## Metal-staphylopine-binding protein CntA (cntA), Staphylococcus aureus

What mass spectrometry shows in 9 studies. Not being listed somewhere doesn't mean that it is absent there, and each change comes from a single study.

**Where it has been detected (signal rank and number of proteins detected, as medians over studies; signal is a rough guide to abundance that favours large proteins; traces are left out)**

* cultured cells [#580 of 1500 (8 studies, middle half 480 to 740)]

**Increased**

* ciprofloxacin-resistant Staphylococcus aureus (strain NCTC 8325 background) | A549 cell infection environment vs TSB medium | 1.6× (n=3)
* Staphylococcus aureus USA300 JE2 strains grown in Mueller-Hinton broth | monensin-resistant mutant 2 vs susceptible parent strain | 3.6× (n=2)
* Staphylococcus aureus USA300 JE2 strains grown in Mueller-Hinton broth | monensin-resistant mutant 3 vs susceptible parent strain | 1.7× (n=2)
* Staphylococcus aureus USA300 JE2 strains grown in Mueller-Hinton broth | monensin-resistant mutant 4 vs susceptible parent strain | 3.6× (n=2)
* Staphylococcus aureus NCTC 8325 cultures in exponential growth phase | 0.39 µM I16 vs DMSO, exponential phase | 1.9× (n=3)

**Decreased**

* Staphylococcus aureus NCTC 8325 cells grown in B medium | sorafenib (1.5 µM, 1.5 h) vs DMSO | 1.6× (n=4)
* ciprofloxacin-resistant Staphylococcus aureus (strain NCTC 8325 background) vs ciprofloxacin-sensitive Staphylococcus aureus (strain NCTC 8325 background) | ciprofloxacin-resistant vs ciprofloxacin-sensitive strain, both in TSB medium | 2.8× (n=3)

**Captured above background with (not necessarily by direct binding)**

* activity-based probe pull-downs from Staphylococcus aureus cells | ABP2 probe (5 uM) vs DMSO | 3.4× (n=3)